**Polar metabolites in dog rectum samples**

Material from the rectum of dogs euthanized for unrelated reasons was analysed by hydrophilic-interaction LC-MS in positive mode. The study does not state whether intestinal wall or luminal contents were sampled.

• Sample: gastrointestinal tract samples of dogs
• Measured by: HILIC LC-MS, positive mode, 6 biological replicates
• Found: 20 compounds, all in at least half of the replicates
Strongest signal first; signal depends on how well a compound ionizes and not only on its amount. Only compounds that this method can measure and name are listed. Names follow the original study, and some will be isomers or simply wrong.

rank	compound
1	Choline
2	Isoleucine
3	Tyramine
4	Tryptophan
5	N6,N6,N6-Trimethyllysine
6	Lysine
7	Glutamic acid
8	Phytosphingosine
9	Dimethylarginine
10	Adenosine
11	Histamine
12	Dihydrosphingosine
13	PE 38:4
14	CAR 14:1
15	Tyrosine
16	CAR 2:0
17	Carnitine
18	CAR 14:2
19	CAR 12:1
20	CAR 16:2

Choline and isoleucine lead the named features, followed by tyramine, tryptophan and trimethyllysine.